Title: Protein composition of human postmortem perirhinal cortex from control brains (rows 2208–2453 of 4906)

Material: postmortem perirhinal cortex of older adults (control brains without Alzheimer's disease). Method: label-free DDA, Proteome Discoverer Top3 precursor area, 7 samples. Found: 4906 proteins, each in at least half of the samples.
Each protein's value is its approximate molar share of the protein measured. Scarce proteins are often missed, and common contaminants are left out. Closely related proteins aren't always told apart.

2208. ACTR1B Beta-centractin [42 ppm]
2209. NLGN2 Neuroligin-2 [41 ppm]
2210. ABHD14B Putative protein-lysine deacylase ABHD14B [41 ppm]
2211. PSMD5 26S proteasome non-ATPase regulatory subunit 5 [41 ppm]
2212. SYT5 Synaptotagmin-5 [41 ppm]
2213. TACO1 Translational activator of cytochrome c oxidase 1 [41 ppm]
2214. PITPNC1 Cytoplasmic phosphatidylinositol transfer protein 1 [41 ppm]
2215. AARSD1 Alanyl-tRNA editing protein Aarsd1 [41 ppm]
2216. CCS Copper chaperone for superoxide dismutase [41 ppm]
2217. GAMT Guanidinoacetate N-methyltransferase [41 ppm]
2218. ZC3HAV1 Zinc finger CCCH-type antiviral protein 1 [41 ppm]
2219. SLC24A2 Sodium/potassium/calcium exchanger 2 [41 ppm]
2220. ACP2 Lysosomal acid phosphatase [41 ppm]
2221. VTI1B Vesicle transport through interaction with t-SNAREs homolog 1B [41 ppm]
2222. BRINP1 BMP/retinoic acid-inducible neural-specific protein 1 [41 ppm]
2223. NCK2 Cytoplasmic protein NCK2 [41 ppm]
2224. RAB2B Ras-related protein Rab-2B [41 ppm]
2225. RAB8A Ras-related protein Rab-8A [41 ppm]
2226. NLN Neurolysin, mitochondrial [41 ppm]
2227. ADPRS ADP-ribosylhydrolase ARH3 [41 ppm]
2228. EXOC1 Exocyst complex component 1 [41 ppm]
2229. PCDH9 Protocadherin-9 [41 ppm]
2230. PRKAR1B cAMP-dependent protein kinase type I-beta regulatory subunit [41 ppm]
2231. RANBP2 E3 SUMO-protein ligase RanBP2 [41 ppm]
2232. SERPINB6 Serpin B6 [41 ppm]
2233. KARS1 Lysine--tRNA ligase [41 ppm]
2234. KTN1 Kinectin [41 ppm]
2235. ABRAXAS2 BRISC complex subunit Abraxas 2 [41 ppm]
2236. MAPT Microtubule-associated protein tau [41 ppm]
2237. DCTN3 Dynactin subunit 3 [41 ppm]
2238. FBL rRNA 2'-O-methyltransferase fibrillarin [40 ppm]
2239. RNF123 E3 ubiquitin-protein ligase RNF123 [40 ppm]
2240. GRIN2A Glutamate receptor ionotropic, NMDA 2A [40 ppm]
2241. ARHGAP21 Rho GTPase-activating protein 21 [40 ppm]
2242. AFG1L AFG1-like ATPase [40 ppm]
2243. DLG2 Disks large homolog 2 [40 ppm]
2244. RPS2 Small ribosomal subunit protein uS5 [40 ppm]
2245. SKIC2 Superkiller complex protein 2 [40 ppm]
2246. JAM3 Junctional adhesion molecule C [40 ppm]
2247. YARS2 Tyrosine--tRNA ligase, mitochondrial [40 ppm]
2248. ISYNA1 Inositol-3-phosphate synthase 1 [40 ppm]
2249. EFR3B Protein EFR3 homolog B [40 ppm]
2250. GRIA4 Glutamate receptor 4 [40 ppm]
2251. EIPR1 EARP and GARP complex-interacting protein 1 [40 ppm]
2252. SUOX Sulfite oxidase, mitochondrial [40 ppm]
2253. COA6 Cytochrome c oxidase assembly factor 6 homolog [40 ppm]
2254. HTRA2 Serine protease HTRA2, mitochondrial [40 ppm]
2255. MAN2C1 Alpha-mannosidase 2C1 [40 ppm]
2256. CLIC4 Chloride intracellular channel protein 4 [40 ppm]
2257. SRC Proto-oncogene tyrosine-protein kinase Src [40 ppm]
2258. TMEM106B Transmembrane protein 106B [40 ppm]
2259. ABCF2 ATP-binding cassette sub-family F member 2 [40 ppm]
2260. LAMTOR4 Ragulator complex protein LAMTOR4 [40 ppm]
2261. SORBS1 Sorbin and SH3 domain-containing protein 1 [40 ppm]
2262. TMEM160 Transmembrane protein 160 [40 ppm]
2263. ASPA Aspartoacylase [40 ppm]
2264. PACS2 Phosphofurin acidic cluster sorting protein 2 [40 ppm]
2265. TMEM9 Proton-transporting V-type ATPase complex assembly regulator TMEM9 [40 ppm]
2266. DIS3L2 DIS3-like exonuclease 2 [40 ppm]
2267. REPS2 RalBP1-associated Eps domain-containing protein 2 [40 ppm]
2268. EIF4G3 Eukaryotic translation initiation factor 4 gamma 3 [39 ppm]
2269. CHMP4B Charged multivesicular body protein 4b [39 ppm]
2270. SEPTIN10 Septin-10 [39 ppm]
2271. ATL2 Atlastin-2 [39 ppm]
2272. IGLON5 IgLON family member 5 [39 ppm]
2273. CCDC43 Coiled-coil domain-containing protein 43 [39 ppm]
2274. PCK2 Phosphoenolpyruvate carboxykinase [GTP], mitochondrial [39 ppm]
2275. TOMM34 Mitochondrial import receptor subunit TOM34 [39 ppm]
2276. ASAP1 Arf-GAP with SH3 domain, ANK repeat and PH domain-containing protein 1 [39 ppm]
2277. NT5C2 Cytosolic purine 5'-nucleotidase [39 ppm]
2278. TFRC Transferrin receptor protein 1 [39 ppm]
2279. DOC2A Double C2-like domain-containing protein alpha [39 ppm]
2280. LGI4 Leucine-rich repeat LGI family member 4 [39 ppm]
2281. TPRG1L Tumor protein p63-regulated gene 1-like protein [39 ppm]
2282. TACC1 Transforming acidic coiled-coil-containing protein 1 [39 ppm]
2283. MAP3K5 Mitogen-activated protein kinase kinase kinase 5 [39 ppm]
2284. FAAH Fatty-acid amide hydrolase 1 [39 ppm]
2285. DHX36 ATP-dependent DNA/RNA helicase DHX36 [39 ppm]
2286. HHATL Protein-cysteine N-palmitoyltransferase HHAT-like protein [39 ppm]
2287. CAMLG Guided entry of tail-anchored proteins factor CAMLG [39 ppm]
2288. SYNJ2BP Synaptojanin-2-binding protein [39 ppm]
2289. BCAP29 B-cell receptor-associated protein 29 [39 ppm]
2290. TWF1 Twinfilin-1 [39 ppm]
2291. MLF2 Myeloid leukemia factor 2 [39 ppm]
2292. NCS1 Neuronal calcium sensor 1 [39 ppm]
2293. CIRBP Cold-inducible RNA-binding protein [39 ppm]
2294. ISOC2 Isochorismatase domain-containing protein 2 [39 ppm]
2295. CACHD1 VWFA and cache domain-containing protein 1 [39 ppm]
2296. FBN1 Fibrillin-1 [38 ppm]
2297. EIF3E Eukaryotic translation initiation factor 3 subunit E [38 ppm]
2298. RBM25 RNA-binding protein 25 [38 ppm]
2299. RAE1 mRNA export factor RAE1 [38 ppm]
2300. DGKQ Diacylglycerol kinase theta [38 ppm]
2301. STAMBP STAM-binding protein [38 ppm]
2302. LRRC7 Leucine-rich repeat-containing protein 7 [38 ppm]
2303. PSMD9 26S proteasome non-ATPase regulatory subunit 9 [38 ppm]
2304. RUFY3 Protein RUFY3 [38 ppm]
2305. NUP93 Nuclear pore complex protein Nup93 [38 ppm]
2306. SLC30A1 Proton-coupled zinc antiporter SLC30A1 [38 ppm]
2307. TM7SF2 Delta(14)-sterol reductase TM7SF2 [38 ppm]
2308. SEC61B Protein transport protein Sec61 subunit beta [38 ppm]
2309. UFL1 E3 UFM1-protein ligase 1 [38 ppm]
2310. CNTNAP5 Contactin-associated protein-like 5 [38 ppm]
2311. PDHA2 Pyruvate dehydrogenase E1 component subunit alpha, testis-specific form, mitochondrial [38 ppm]
2312. ITGA7 Integrin alpha-7 [38 ppm]
2313. SMS Spermine synthase [38 ppm]
2314. CDC42EP4 Cdc42 effector protein 4 [38 ppm]
2315. STT3A Dolichyl-diphosphooligosaccharide--protein glycosyltransferase subunit STT3A [38 ppm]
2316. CELF2 CUGBP Elav-like family member 2 [38 ppm]
2317. EIF6 Eukaryotic translation initiation factor 6 [38 ppm]
2318. ITIH1 Inter-alpha-trypsin inhibitor heavy chain H1 [38 ppm]
2319. ALYREF THO complex subunit 4 [38 ppm]
2320. SLC25A24 Mitochondrial adenyl nucleotide antiporter SLC25A24 [38 ppm]
2321. ABCF1 ATP-binding cassette sub-family F member 1 [38 ppm]
2322. VIPAS39 Spermatogenesis-defective protein 39 homolog [38 ppm]
2323. FGF1 Fibroblast growth factor 1 [38 ppm]
2324. TAOK3 Serine/threonine-protein kinase TAO3 [38 ppm]
2325. DBT Lipoamide acyltransferase component of branched-chain alpha-keto acid dehydrogenase complex, mitochondrial [38 ppm]
2326. HAGHL Hydroxyacylglutathione hydrolase-like protein [37 ppm]
2327. WASF2 Actin-binding protein WASF2 [37 ppm]
2328. GATD1 Glutamine amidotransferase-like class 1 domain-containing protein 1 [37 ppm]
2329. LIPE Hormone-sensitive lipase [37 ppm]
2330. HDGFL2 Hepatoma-derived growth factor-related protein 2 [37 ppm]
2331. VAC14 Protein VAC14 homolog [37 ppm]
2332. WASHC4 WASH complex subunit 4 [37 ppm]
2333. NDUFA1 NADH dehydrogenase [ubiquinone] 1 alpha subcomplex subunit 1 [37 ppm]
2334. CUX1 Homeobox protein cut-like 1 [37 ppm]
2335. CACNA1A Voltage-dependent P/Q-type calcium channel subunit alpha-1A [37 ppm]
2336. HARS2 Histidine--tRNA ligase, mitochondrial [37 ppm]
2337. FAH Fumarylacetoacetase [37 ppm]
2338. BTN3A3 Butyrophilin subfamily 3 member A3 [37 ppm]
2339. WASF3 Actin-binding protein WASF3 [37 ppm]
2340. RAP1A Ras-related protein Rap-1A [37 ppm]
2341. ATXN2L Ataxin-2-like protein [37 ppm]
2342. VCPIP1 Deubiquitinating protein VCPIP1 [37 ppm]
2343. SMARCC2 SWI/SNF complex subunit SMARCC2 [37 ppm]
2344. MTRES1 Mitochondrial transcription rescue factor 1 [37 ppm]
2345. SAMHD1 Deoxynucleoside triphosphate triphosphohydrolase SAMHD1 [37 ppm]
2346. FBXL18 F-box/LRR-repeat protein 18 [37 ppm]
2347. COMMD4 COMM domain-containing protein 4 [37 ppm]
2348. LRBA Lipopolysaccharide-responsive and beige-like anchor protein [37 ppm]
2349. ATP13A1 Endoplasmic reticulum transmembrane helix translocase [37 ppm]
2350. EDC4 Enhancer of mRNA-decapping protein 4 [37 ppm]
2351. GMPS GMP synthase [glutamine-hydrolyzing] [37 ppm]
2352. ADCY2 Adenylate cyclase type 2 [37 ppm]
2353. KCMF1 E3 ubiquitin-protein ligase KCMF1 [37 ppm]
2354. THNSL1 Threonine synthase-like 1 [37 ppm]
2355. C11orf54 Ester hydrolase C11orf54 [37 ppm]
2356. NEXN Nexilin [37 ppm]
2357. EWSR1 RNA-binding protein EWS [37 ppm]
2358. KIAA1549L UPF0606 protein KIAA1549L [36 ppm]
2359. DLGAP2 Disks large-associated protein 2 [36 ppm]
2360. STRIP1 Striatin-interacting protein 1 [36 ppm]
2361. RASAL2 Ras GTPase-activating protein nGAP [36 ppm]
2362. B2M Beta-2-microglobulin [36 ppm]
2363. CBR4 3-oxoacyl-[acyl-carrier-protein] reductase [36 ppm]
2364. RARS1 Arginine--tRNA ligase, cytoplasmic [36 ppm]
2365. LMTK3 Serine/threonine-protein kinase LMTK3 [36 ppm]
2366. SMC3 Structural maintenance of chromosomes protein 3 [36 ppm]
2367. TMLHE Trimethyllysine dioxygenase, mitochondrial [36 ppm]
2368. KATNB1 Katanin p80 WD40 repeat-containing subunit B1 [36 ppm]
2369. ITPK1 Inositol-tetrakisphosphate 1-kinase [36 ppm]
2370. DLGAP1 Disks large-associated protein 1 [36 ppm]
2371. NES Nestin [36 ppm]
2372. ACY1 Aminoacylase-1 [36 ppm]
2373. PRKCD Protein kinase C delta type [36 ppm]
2374. CACNG8 Voltage-dependent calcium channel gamma-8 subunit [36 ppm]
2375. SNAP23 Synaptosomal-associated protein 23 [36 ppm]
2376. PIKFYVE 1-phosphatidylinositol 3-phosphate 5-kinase [36 ppm]
2377. EIF2B2 Translation initiation factor eIF2B subunit beta [36 ppm]
2378. ARPP21 cAMP-regulated phosphoprotein 21 [36 ppm]
2379. HIBCH 3-hydroxyisobutyryl-CoA hydrolase, mitochondrial [36 ppm]
2380. GLB1 Beta-galactosidase [36 ppm]
2381. DDX19B ATP-dependent RNA helicase DDX19B [36 ppm]
2382. PDLIM4 PDZ and LIM domain protein 4 [35 ppm]
2383. ARHGAP5 Rho GTPase-activating protein 5 [35 ppm]
2384. HSD17B8 (3R)-3-hydroxyacyl-CoA dehydrogenase [35 ppm]
2385. FGF12 Fibroblast growth factor 12 [35 ppm]
2386. SRSF9 Serine/arginine-rich splicing factor 9 [35 ppm]
2387. PLPPR4 Phospholipid phosphatase-related protein type 4 [35 ppm]
2388. WDR41 WD repeat-containing protein 41 [35 ppm]
2389. MEAK7 MTOR-associated protein MEAK7 [35 ppm]
2390. SERPINB9 Serpin B9 [35 ppm]
2391. DDHD2 Triacylglycerol hydrolase DDHD2 [35 ppm]
2392. SLC32A1 Vesicular inhibitory amino acid transporter [35 ppm]
2393. NSFL1C NSFL1 cofactor p47 [35 ppm]
2394. RPL21 Large ribosomal subunit protein eL21 [35 ppm]
2395. SHPK Sedoheptulokinase [35 ppm]
2396. CROCC Rootletin [35 ppm]
2397. CNDP1 Beta-Ala-His dipeptidase [35 ppm]
2398. CTSZ Cathepsin Z [35 ppm]
2399. ARL2 ADP-ribosylation factor-like protein 2 [35 ppm]
2400. SORCS3 VPS10 domain-containing receptor SorCS3 [35 ppm]
2401. ERMP1 Endoplasmic reticulum metallopeptidase 1 [35 ppm]
2402. KIFAP3 Kinesin-associated protein 3 [35 ppm]
2403. MYG1 MYG1 exonuclease [35 ppm]
2404. CP Ceruloplasmin [35 ppm]
2405. CBR3 Carbonyl reductase [NADPH] 3 [35 ppm]
2406. SESTD1 SEC14 domain and spectrin repeat-containing protein 1 [35 ppm]
2407. SF3A3 Splicing factor 3A subunit 3 [35 ppm]
2408. BAG5 BAG family molecular chaperone regulator 5 [35 ppm]
2409. ABCB7 Iron-sulfur clusters transporter ABCB7, mitochondrial [35 ppm]
2410. WDR26 WD repeat-containing protein 26 [35 ppm]
2411. PRPF6 Pre-mRNA-processing factor 6 [34 ppm]
2412. RNF11 RING finger protein 11 [34 ppm]
2413. TECPR1 Tectonin beta-propeller repeat-containing protein 1 [34 ppm]
2414. TAGLN Transgelin [34 ppm]
2415. MRPS31 Small ribosomal subunit protein mS31 [34 ppm]
2416. ARPC1B Actin-related protein 2/3 complex subunit 1B [34 ppm]
2417. CAMK1 Calcium/calmodulin-dependent protein kinase type 1 [34 ppm]
2418. SSB Lupus La protein [34 ppm]
2419. PPP1CC Serine/threonine-protein phosphatase PP1-gamma catalytic subunit [34 ppm]
2420. NAV1 Neuron navigator 1 [34 ppm]
2421. TRAPPC4 Trafficking protein particle complex subunit 4 [34 ppm]
2422. BDH2 Dehydrogenase/reductase SDR family member 6 [34 ppm]
2423. EEFSEC Selenocysteine-specific elongation factor [34 ppm]
2424. RPS7 Small ribosomal subunit protein eS7 [34 ppm]
2425. MRTFB Myocardin-related transcription factor B [34 ppm]
2426. ARSA Arylsulfatase A [34 ppm]
2427. ECI1 Enoyl-CoA delta isomerase 1, mitochondrial [34 ppm]
2428. CRTC1 CREB-regulated transcription coactivator 1 [34 ppm]
2429. SNRPA1 U2 small nuclear ribonucleoprotein A' [34 ppm]
2430. DGLUCY D-glutamate cyclase, mitochondrial [34 ppm]
2431. WDFY3 WD repeat and FYVE domain-containing protein 3 [34 ppm]
2432. CBARP Voltage-dependent calcium channel beta subunit-associated regulatory protein [34 ppm]
2433. KDSR 3-ketodihydrosphingosine reductase [34 ppm]
2434. LSM4 U6 snRNA-associated Sm-like protein LSm4 [34 ppm]
2435. PLXNA2 Plexin-A2 [33 ppm]
2436. COQ7 NADPH-dependent 3-demethoxyubiquinone 3-hydroxylase, mitochondrial [33 ppm]
2437. EIF5B Eukaryotic translation initiation factor 5B [33 ppm]
2438. APBB1 Amyloid beta precursor protein binding family B member 1 [33 ppm]
2439. ALDH3A2 Aldehyde dehydrogenase family 3 member A2 [33 ppm]
2440. CAPZB F-actin-capping protein subunit beta [33 ppm]
2441. BTBD8 BTB/POZ domain-containing protein 8 [33 ppm]
2442. USP11 Ubiquitin carboxyl-terminal hydrolase 11 [33 ppm]
2443. NEK9 Serine/threonine-protein kinase Nek9 [33 ppm]
2444. WIPI2 WD repeat domain phosphoinositide-interacting protein 2 [33 ppm]
2445. SHC3 SHC-transforming protein 3 [33 ppm]
2446. GM2A Ganglioside GM2 activator [33 ppm]
2447. TPD52 Tumor protein D52 [33 ppm]
2448. TMEM63B Mechanosensitive cation channel TMEM63B [33 ppm]
2449. TP53BP1 TP53-binding protein 1 [33 ppm]
2450. PIK3C3 Phosphatidylinositol 3-kinase catalytic subunit type 3 [33 ppm]
2451. KCTD4 BTB/POZ domain-containing protein KCTD4 [33 ppm]
2452. DAZAP1 DAZ-associated protein 1 [33 ppm]
2453. PPP1R2 Protein phosphatase inhibitor 2 [33 ppm]